== Proteins of the wild-type mouse spleen at 9 months (1 to 331 of 8615) ==

Spleens were collected from 9-month-old wild-type control mice and analysed by label-free proteomics. The spleen filters blood and houses large populations of lymphocytes and myeloid cells, as well as red pulp rich in erythrocytes.

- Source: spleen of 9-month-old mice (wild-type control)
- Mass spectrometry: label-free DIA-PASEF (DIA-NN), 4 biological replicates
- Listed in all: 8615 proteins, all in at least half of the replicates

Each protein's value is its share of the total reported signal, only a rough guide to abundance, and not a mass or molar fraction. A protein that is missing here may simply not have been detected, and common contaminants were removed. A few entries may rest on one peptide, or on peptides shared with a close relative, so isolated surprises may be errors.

1. Hbbt1 Beta-globin [1.5%]
2. Hba-a1 Alpha globin 1 [1.4%]
3. H2az1/H2az2 Histone H2A.Z [0.97%]
4. Actg1 Actin, cytoplasmic 2 [0.86%]
5. H4c1 Histone H4 [0.8%]
6. Lcp1 Plastin-2 [0.79%]
7. Flna Filamin-A [0.75%]
8. Chil3 Chitinase-like protein 3 [0.74%]
9. Vim Vimentin [0.69%]
10. Alb Albumin [0.67%]
11. H2bc7/H2bc9/H2bc4/… Histone H2B type 1-F/J/L [0.67%]
12. Myh9 Myosin-9 [0.56%]
13. Eef1a1 Elongation factor 1-alpha 1 [0.55%]
14. Hspa8 Heat shock cognate 71 kDa protein [0.52%]
15. Hsp90b1 Endoplasmin [0.51%]
16. Ppia Peptidyl-prolyl cis-trans isomerase A [0.51%]
17. Gapdh Glyceraldehyde-3-phosphate dehydrogenase [0.5%]
18. Msn Moesin [0.48%]
19. Actn1 Alpha-actinin-1 [0.46%]
20. Ftl1 Ferritin light chain 1 [0.46%]
21. Tln1 Talin-1 [0.46%]
22. Hsp90ab1 Heat shock protein HSP 90-beta [0.45%]
23. Actn4 Alpha-actinin-4 [0.4%]
24. Eef2 Elongation factor 2 [0.37%]
25. Pdia3 Protein disulfide-isomerase A3 [0.36%]
26. Hspa5 Endoplasmic reticulum chaperone BiP [0.36%]
27. Apoa1 Apolipoprotein A-I [0.35%]
28. Coro1a Coronin-1A [0.33%]
29. H3-5/H3c1/H3c2/… Histone H3.3C [0.33%]
30. Anxa6 Annexin A6 [0.32%]
31. Ighm Immunoglobulin heavy constant mu [0.32%]
32. Tubb4b Tubulin beta-4B chain [0.3%]
33. Mdh1 Malate dehydrogenase, cytoplasmic [0.3%]
34. Rps27a Ubiquitin-ribosomal protein eS31 fusion protein [0.3%]
35. Myl6 Myosin light polypeptide 6 [0.29%]
36. Ahnak AHNAK nucleoprotein [0.27%]
37. P4hb Protein disulfide-isomerase [0.27%]
38. Cltc Clathrin heavy chain 1 [0.26%]
39. Tf Serotransferrin [0.26%]
40. Calr Calreticulin [0.25%]
41. Vcl Vinculin [0.25%]
42. Aldh2 Aldehyde dehydrogenase, mitochondrial [0.25%]
43. Pkm Pyruvate kinase PKM [0.25%]
44. Ncl Nucleolin [0.25%]
45. H1-4 Histone H1.4 [0.24%]
46. Nme1 Nucleoside diphosphate kinase A [0.24%]
47. Aldoa Fructose-bisphosphate aldolase A [0.24%]
48. H1-5 Histone H1.5 [0.23%]
49. Eno1 Alpha-enolase [0.23%]
50. Tkt Transketolase [0.23%]
51. Tuba4a Tubulin alpha-4A chain [0.23%]
52. Hnrnpk Heterogeneous nuclear ribonucleoprotein K [0.22%]
53. Ca2 Carbonic anhydrase 2 [0.22%]
54. Anxa5 Annexin A5 [0.22%]
55. Pfn1 Profilin-1 [0.21%]
56. Tagln2 Transgelin-2 [0.21%]
57. Fth1 Ferritin heavy chain [0.21%]
58. Hnrnpa2b1 Heterogeneous nuclear ribonucleoproteins A2/B1 [0.21%]
59. Prdx1 Peroxiredoxin-1 [0.21%]
60. Hmgb2 High mobility group protein B2 [0.21%]
61. Iqgap1 Ras GTPase-activating-like protein IQGAP1 [0.21%]
62. Wdr1 WD repeat-containing protein 1 [0.2%]
63. Serpinb1a Leukocyte elastase inhibitor A [0.2%]
64. Ywhaz 14-3-3 protein zeta/delta [0.2%]
65. Pdia4 Protein disulfide-isomerase A4 [0.2%]
66. Lmnb1 Lamin-B1 [0.19%]
67. Hcls1 Hematopoietic lineage cell-specific protein [0.19%]
68. Atp5f1a ATP synthase F(1) complex subunit alpha, mitochondrial [0.19%]
69. Hmgb1 High mobility group protein B1 [0.19%]
70. Hnrnpu Heterogeneous nuclear ribonucleoprotein U [0.18%]
71. Rps3 Small ribosomal subunit protein uS3 [0.18%]
72. Tagln Transgelin [0.18%]
73. H1-2 Histone H1.2 [0.18%]
74. Fga Fibrinogen alpha chain [0.18%]
75. Ywhae 14-3-3 protein epsilon [0.17%]
76. Ptpn6 Tyrosine-protein phosphatase non-receptor type 6 [0.17%]
77. Psme1 Proteasome activator complex subunit 1 [0.17%]
78. Hsp90aa1 Heat shock protein HSP 90-alpha [0.17%]
79. Ran GTP-binding nuclear protein Ran [0.17%]
80. Rps9 Small ribosomal subunit protein uS4 [0.17%]
81. Rps4x Small ribosomal subunit protein eS4 [0.17%]
82. Blvrb Flavin reductase (NADPH) [0.16%]
83. Slc25a4 ADP/ATP translocase 1 [0.16%]
84. Taldo1 Transaldolase [0.16%]
85. Macroh2a1 Core histone macro-H2A.1 [0.16%]
86. Actr3 Actin-related protein 3 [0.16%]
87. Calm3 Calmodulin-3 [0.16%]
88. Ctsb Cathepsin B [0.16%]
89. Atp5f1b ATP synthase F(1) complex catalytic subunit beta, mitochondrial [0.16%]
90. Tpi1 Triosephosphate isomerase [0.15%]
91. Vcp Transitional endoplasmic reticulum ATPase [0.15%]
92. Ptprc Receptor-type tyrosine-protein phosphatase C [0.15%]
93. Cald1 Caldesmon 1 [0.15%]
94. Prdx6 Peroxiredoxin-6 [0.15%]
95. Ca1 Carbonic anhydrase 1 [0.15%]
96. Gdi2 Rab GDP dissociation inhibitor beta [0.15%]
97. Anxa2 Annexin A2 [0.15%]
98. Psap Prosaposin [0.15%]
99. Pzp Pregnancy zone protein [0.15%]
100. Prdx2 Peroxiredoxin-2 [0.15%]
101. Samhd1 Deoxynucleoside triphosphate triphosphohydrolase SAMHD1 [0.15%]
102. Hnrnpa1 Heterogeneous nuclear ribonucleoprotein A1 [0.14%]
103. Ddx39b Spliceosome RNA helicase Ddx39b [0.14%]
104. Ddx5 Probable ATP-dependent RNA helicase DDX5 [0.14%]
105. Dync1h1 Cytoplasmic dynein 1 heavy chain 1 [0.14%]
106. Hnrnpa3 Heterogeneous nuclear ribonucleoprotein A3 [0.14%]
107. Eif4a1 Eukaryotic initiation factor 4A-I [0.14%]
108. Cndp2 Cytosolic non-specific dipeptidase [0.14%]
109. Hnrnpm Heterogeneous nuclear ribonucleoprotein M [0.14%]
110. Ahcy Adenosylhomocysteinase [0.14%]
111. Mdh2 Malate dehydrogenase, mitochondrial [0.14%]
112. Thbs1 Thrombospondin-1 [0.13%]
113. Tpm1 Tropomyosin alpha-1 chain [0.13%]
114. Lsp1 Lymphocyte-specific protein 1 [0.13%]
115. Myl9 Myosin regulatory light polypeptide 9 [0.13%]
116. Fermt3 Fermitin family homolog 3 [0.13%]
117. Sptan1 Spectrin alpha chain, non-erythrocytic 1 [0.13%]
118. Slc25a5 ADP/ATP translocase 2 [0.13%]
119. Cotl1 Coactosin-like protein [0.13%]
120. Lgals1 Galectin-1 [0.12%]
121. Canx Calnexin [0.12%]
122. Stip1 Stress-induced-phosphoprotein 1 [0.12%]
123. Ldha L-lactate dehydrogenase A chain [0.12%]
124. Hspd1 60 kDa heat shock protein, mitochondrial [0.12%]
125. Cfl1 Cofilin-1 [0.12%]
126. Rps18 Small ribosomal subunit protein uS13 [0.12%]
127. Aco2 Aconitate hydratase, mitochondrial [0.12%]
128. Hnrnpd Heterogeneous nuclear ribonucleoprotein D0 [0.12%]
129. Gpx1 Glutathione peroxidase 1 [0.12%]
130. Uba1 Ubiquitin-like modifier-activating enzyme 1 [0.12%]
131. Tmpo Lamina-associated polypeptide 2, isoforms beta/delta/epsilon/gamma [0.12%]
132. Slc4a1 Band 3 anion transport protein [0.11%]
133. Gimap4 GTPase IMAP family member 4 [0.11%]
134. Serpina1d Alpha-1-antitrypsin 1-4 [0.11%]
135. Vars1 Valine--tRNA ligase [0.11%]
136. Txn Thioredoxin [0.11%]
137. Sptbn1 Spectrin beta chain, non-erythrocytic 1 [0.11%]
138. Akr1b1 Aldo-keto reductase family 1 member B1 [0.11%]
139. Capzb F-actin-capping protein subunit beta [0.11%]
140. Pgk1 Phosphoglycerate kinase 1 [0.11%]
141. Rack1 Small ribosomal subunit protein RACK1 [0.11%]
142. Fgb Fibrinogen beta chain [0.11%]
143. Ttr Transthyretin [0.11%]
144. Anp32a Acidic leucine-rich nuclear phosphoprotein 32 family member A [0.1%]
145. Snd1 Staphylococcal nuclease domain-containing protein 1 [0.1%]
146. Cap1 Adenylyl cyclase-associated protein 1 [0.1%]
147. Hnrnpab Heterogeneous nuclear ribonucleoprotein A/B [0.1%]
148. Rplp2 Large ribosomal subunit protein P2 [0.1%]
149. Arpc2 Actin-related protein 2/3 complex subunit 2 [0.1%]
150. Tpm4 Tropomyosin alpha-4 chain [0.1%]
151. Hnrnph1 Heterogeneous nuclear ribonucleoprotein H [0.1%]
152. Pgd 6-phosphogluconate dehydrogenase, decarboxylating [0.1%]
153. Rpl7 Large ribosomal subunit protein uL30 [0.1%]
154. H2-D1 H-2 class I histocompatibility antigen, D-B alpha chain [0.099%]
155. S100a9 Protein S100-A9 [0.099%]
156. Arhgdia Rho GDP-dissociation inhibitor 1 [0.098%]
157. Arhgdib Rho GDP-dissociation inhibitor 2 [0.098%]
158. Rps19 Small ribosomal subunit protein eS19 [0.098%]
159. Clta Clathrin light chain A [0.098%]
160. Srsf1 Serine/arginine-rich splicing factor 1 [0.098%]
161. Atic Bifunctional purine biosynthesis protein ATIC [0.097%]
162. Selenbp1 Methanethiol oxidase [0.097%]
163. Pabpc1 Polyadenylate-binding protein 1 [0.096%]
164. Clic1 Chloride intracellular channel protein 1 [0.096%]
165. Des Desmin [0.096%]
166. C3 Complement C3 [0.095%]
167. Txndc5 Thioredoxin domain-containing protein 5 [0.095%]
168. Anp32b Acidic leucine-rich nuclear phosphoprotein 32 family member B [0.094%]
169. Hnrnpl Heterogeneous nuclear ribonucleoprotein L [0.094%]
170. Khsrp Far upstream element-binding protein 2 [0.094%]
171. Lasp1 LIM and SH3 domain protein 1 [0.094%]
172. Rpl15 Large ribosomal subunit protein eL15 [0.089%]
173. Got2 Aspartate aminotransferase, mitochondrial [0.088%]
174. Lta4h Leukotriene A-4 hydrolase [0.088%]
175. Cmpk1 UMP-CMP kinase [0.088%]
176. Dhx9 ATP-dependent RNA helicase A [0.088%]
177. Rpn1 Dolichyl-diphosphooligosaccharide--protein glycosyltransferase subunit 1 [0.087%]
178. Cyrib CYFIP-related Rac1 interactor B [0.087%]
179. Lmna Prelamin-A/C [0.086%]
180. Dpysl2 Dihydropyrimidinase-related protein 2 [0.086%]
181. Eif3a Eukaryotic translation initiation factor 3 subunit A [0.086%]
182. Gpi Glucose-6-phosphate isomerase [0.086%]
183. Cct8 T-complex protein 1 subunit theta [0.086%]
184. Ckb Creatine kinase B-type [0.085%]
185. Rpl13 Large ribosomal subunit protein eL13 [0.085%]
186. Rpl6 Large ribosomal subunit protein eL6 [0.085%]
187. Rab11b Ras-related protein Rab-11B [0.085%]
188. Csrp1 Cysteine and glycine-rich protein 1 [0.085%]
189. Pgam1 Phosphoglycerate mutase 1 [0.085%]
190. Sod1 Superoxide dismutase [Cu-Zn] [0.084%]
191. Rrbp1 Ribosome-binding protein 1 [0.084%]
192. Ppib Peptidyl-prolyl cis-trans isomerase B [0.083%]
193. Asah1 Acid ceramidase [0.082%]
194. Fgg Fibrinogen gamma chain [0.081%]
195. Naca Nascent polypeptide-associated complex subunit alpha, muscle-specific form [0.081%]
196. Fus RNA-binding protein FUS [0.081%]
197. Col6a3 Collagen alpha-3(VI) chain [0.081%]
198. Ngp Neutrophilic granule protein [0.081%]
199. Ganab Neutral alpha-glucosidase AB [0.08%]
200. Cs Citrate synthase, mitochondrial [0.08%]
201. Mif Macrophage migration inhibitory factor [0.08%]
202. Glud1 Glutamate dehydrogenase 1, mitochondrial [0.08%]
203. Eef1g Elongation factor 1-gamma [0.08%]
204. Blvra Biliverdin reductase A [0.079%]
205. Crip1 Cysteine-rich protein 1 [0.079%]
206. Rps3a Small ribosomal subunit protein eS1 [0.079%]
207. Hpx Hemopexin [0.078%]
208. Tubb5 Tubulin beta-5 chain [0.078%]
209. Actb Actin, cytoplasmic 1 [0.078%]
210. Spta1 Spectrin alpha chain, erythrocytic 1 [0.077%]
211. Hspa9 Stress-70 protein, mitochondrial [0.077%]
212. Ogdh 2-oxoglutarate dehydrogenase complex component E1 [0.077%]
213. Arpc1b Actin-related protein 2/3 complex subunit 1B [0.077%]
214. Calu Calumenin [0.076%]
215. Prpf8 Pre-mRNA-processing-splicing factor 8 [0.076%]
216. Coch Cochlin [0.076%]
217. Nme2 Nucleoside diphosphate kinase B [0.076%]
218. Fasn Fatty acid synthase [0.075%]
219. Ube2l3 Ubiquitin-conjugating enzyme E2 L3 [0.075%]
220. Gstm1 Glutathione S-transferase Mu 1 [0.075%]
221. Pebp1 Phosphatidylethanolamine-binding protein 1 [0.074%]
222. Syncrip Heterogeneous nuclear ribonucleoprotein Q [0.074%]
223. Sh3bgrl3 SH3 domain-binding glutamic acid-rich-like protein 3 [0.073%]
224. Tuba1a Tubulin alpha-1A chain [0.073%]
225. Dars1 Aspartate--tRNA ligase, cytoplasmic [0.073%]
226. Copa Coatomer subunit alpha [0.073%]
227. Serpina3k Serine protease inhibitor A3K [0.072%]
228. Pnp Purine nucleoside phosphorylase [0.072%]
229. Actr2 Actin-related protein 2 [0.072%]
230. Ctsd Cathepsin D [0.071%]
231. Kpnb1 Importin subunit beta-1 [0.071%]
232. Rpl7a Large ribosomal subunit protein eL8 [0.071%]
233. Rac1 Ras-related C3 botulinum toxin substrate 1 [0.071%]
234. Cat Catalase [0.07%]
235. Rps8 Small ribosomal subunit protein eS8 [0.07%]
236. Npm1 Nucleophosmin [0.07%]
237. S100a6 Protein S100-A6 [0.07%]
238. Idh1 Isocitrate dehydrogenase [NADP] cytoplasmic [0.07%]
239. Ehd1 EH domain-containing protein 1 [0.07%]
240. Stat1 Signal transducer and activator of transcription 1 [0.07%]
241. Snrnp200 U5 small nuclear ribonucleoprotein 200 kDa helicase [0.069%]
242. Gstp1 Glutathione S-transferase P 1 [0.069%]
243. Hyou1 Hypoxia up-regulated protein 1 [0.069%]
244. Pdlim1 PDZ and LIM domain protein 1 [0.068%]
245. Gnai2 Guanine nucleotide-binding protein G(i) subunit alpha-2 [0.068%]
246. Hmox1 Heme oxygenase 1 [0.068%]
247. Sfpq Splicing factor, proline- and glutamine-rich [0.067%]
248. Arpc3 Actin-related protein 2/3 complex subunit 3 [0.067%]
249. Trim28 Transcription intermediary factor 1-beta [0.067%]
250. Gsn Gelsolin [0.067%]
251. Tns1 Tensin-1 [0.066%]
252. Rbbp7 Histone-binding protein RBBP7 [0.066%]
253. Grb2 Growth factor receptor-bound protein 2 [0.066%]
254. Itgb2 Integrin beta-2 [0.066%]
255. Esyt1 Extended synaptotagmin-1 [0.066%]
256. Ptbp1 Polypyrimidine tract-binding protein 1 [0.065%]
257. Hdgf Hepatoma-derived growth factor [0.065%]
258. Pdcl3 Phosducin-like protein 3 [0.065%]
259. Srsf3 Serine/arginine-rich splicing factor 3 [0.064%]
260. Fabp5 Fatty acid-binding protein 5 [0.064%]
261. Rpl27a Large ribosomal subunit protein uL15 [0.064%]
262. Anxa1 Annexin A1 [0.064%]
263. Prdx5 Peroxiredoxin-5, mitochondrial [0.064%]
264. Atp5pd ATP synthase peripheral stalk subunit d, mitochondrial [0.064%]
265. Cct3 T-complex protein 1 subunit gamma [0.064%]
266. Pdia6 Protein disulfide-isomerase A6 [0.064%]
267. Akr1a1 Aldo-keto reductase family 1 member A1 [0.064%]
268. Cdc42 Cell division control protein 42 homolog [0.064%]
269. Rap1b Ras-related protein Rap-1b [0.064%]
270. Usp5 Ubiquitin carboxyl-terminal hydrolase 5 [0.064%]
271. Eif5a Eukaryotic translation initiation factor 5A-1 [0.063%]
272. Rplp0 Large ribosomal subunit protein uL10 [0.063%]
273. Ppp1ca Serine/threonine-protein phosphatase PP1-alpha catalytic subunit [0.063%]
274. Itgb1 Integrin beta-1 [0.063%]
275. Efhd2 EF-hand domain-containing protein D2 [0.063%]
276. Rps13 Small ribosomal subunit protein uS15 [0.062%]
277. Arf2 ADP-ribosylation factor 2 [0.062%]
278. Rab7a Ras-related protein Rab-7a [0.062%]
279. Arpc4 Actin-related protein 2/3 complex subunit 4 [0.062%]
280. Gsto1 Glutathione S-transferase omega-1 [0.061%]
281. Tpm3 Tpm3 protein [0.061%]
282. Hnrnpc Heterogeneous nuclear ribonucleoproteins C1/C2 [0.061%]
283. Psme2 Proteasome activator complex subunit 2 [0.061%]
284. Hspa4 Heat shock 70 kDa protein 4 [0.061%]
285. G6pdx Glucose-6-phosphate 1-dehydrogenase X [0.061%]
286. Rps25 Small ribosomal subunit protein eS25 [0.061%]
287. Swap70 Switch-associated protein 70 [0.061%]
288. Sp100 Nuclear autoantigen Sp-100 [0.061%]
289. Rpl26 Large ribosomal subunit protein uL24 [0.06%]
290. Serpinb6 Serpin B6 [0.06%]
291. Lap3 Cytosol aminopeptidase [0.06%]
292. Eprs1 Bifunctional glutamate/proline--tRNA ligase [0.06%]
293. Rps6 Small ribosomal subunit protein eS6 [0.059%]
294. Pygm Glycogen phosphorylase, muscle form [0.059%]
295. Uap1l1 UDP-N-acetylhexosamine pyrophosphorylase-like protein 1 [0.059%]
296. H2ac4/H2ac6/H2ac7/… Histone H2A type 1-B [0.059%]
297. H2-Ab1 H-2 class II histocompatibility antigen, A beta chain [0.059%]
298. Rnh1 Ribonuclease inhibitor [0.059%]
299. Sorbs2 Sorbin and SH3 domain-containing protein 2 [0.058%]
300. Tcp1 T-complex protein 1 subunit alpha [0.058%]
301. Ezr Ezrin [0.058%]
302. Eef1d Elongation factor 1-delta [0.057%]
303. Actc1 Actin, alpha cardiac muscle 1 [0.057%]
304. Sri Sorcin [0.057%]
305. Srsf7 Serine/arginine-rich splicing factor 7 [0.057%]
306. Rpl4 Large ribosomal subunit protein uL4 [0.057%]
307. Cox5a Cytochrome c oxidase subunit 5A, mitochondrial [0.057%]
308. Pcbp1 Poly(rC)-binding protein 1 [0.057%]
309. Rps16 Small ribosomal subunit protein uS9 [0.056%]
310. Sf3b1 Splicing factor 3B subunit 1 [0.056%]
311. Pdcd6ip Programmed cell death 6-interacting protein [0.056%]
312. Hexb Beta-hexosaminidase subunit beta [0.056%]
313. Rpl3 Large ribosomal subunit protein uL3 [0.056%]
314. Set Protein SET [0.056%]
315. Mthfd1 C-1-tetrahydrofolate synthase, cytoplasmic [0.056%]
316. Sptb Spectrin beta chain, erythrocytic [0.056%]
317. Pck2 Phosphoenolpyruvate carboxykinase [GTP], mitochondrial [0.056%]
318. Parp1 Poly [ADP-ribose] polymerase 1 [0.056%]
319. Myl12a Myosin, light chain 12A, regulatory, non-sarcomeric [0.056%]
320. Rcc2 Protein RCC2 [0.056%]
321. Atp1a1 Sodium/potassium-transporting ATPase subunit alpha-1 [0.056%]
322. Numa1 Nuclear mitotic apparatus protein 1 [0.055%]
323. Matr3 Matrin-3 [0.055%]
324. Cct6a T-complex protein 1 subunit zeta [0.055%]
325. Bin2 Bridging integrator 2 [0.055%]
326. Tpr Nucleoprotein TPR [0.055%]
327. Prkcsh Glucosidase 2 subunit beta [0.055%]
328. Septin7 Septin-7 [0.055%]
329. Aldh1a1 Aldehyde dehydrogenase 1A1 [0.055%]
330. Rpl17 Large ribosomal subunit protein uL22 [0.055%]
331. Sdha Succinate dehydrogenase [ubiquinone] flavoprotein subunit, mitochondrial [0.054%]

Hemoglobin chains top the list, which reflects the red pulp and the blood held in the organ. Plasma proteins such as albumin, apolipoprotein A-I and transferrin come from the same source. Histones and leukocyte proteins such as plastin-2, coronin-1A and immunoglobulin mu heavy chain reflect the dense lymphoid cell population, and chitinase-like protein 3 points to myeloid cells.